Title: MORC4 CW-type domain-containing protein in Gallus gallus

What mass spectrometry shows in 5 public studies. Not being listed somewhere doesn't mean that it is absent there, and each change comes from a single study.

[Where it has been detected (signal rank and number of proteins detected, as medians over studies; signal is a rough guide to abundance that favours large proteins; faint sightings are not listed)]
- bursa of Fabricius (Gallus gallus with Reticuloendotheliosis virus)  no. 1400 of 5600 (1 study)
- midbrain  no. 2000 of 5800 (1 study)
- chondrogenic micromass culture  no. 2500 of 5900 (1 study)
- brain  no. 3400 of 6300 (1 study)

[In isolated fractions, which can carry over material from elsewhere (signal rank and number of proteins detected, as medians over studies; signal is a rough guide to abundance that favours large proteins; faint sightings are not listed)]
- DT40 cells, chromatin  no. 1600 of 5700 (1 study)